## Beta-galactosidase (LOC100793198) in Glycine max

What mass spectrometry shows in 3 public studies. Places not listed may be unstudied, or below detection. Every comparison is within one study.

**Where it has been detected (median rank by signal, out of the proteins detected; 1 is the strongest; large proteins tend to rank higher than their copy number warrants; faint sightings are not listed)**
tofu; no. 800 of 1300 (1 study)
miso (microbial community with Glycine max); no. 760 of 1200 (1 study)
alternative protein food; no. 2100 of 4300 (1 study)
leaf; no. 4000 of 7200 (1 study)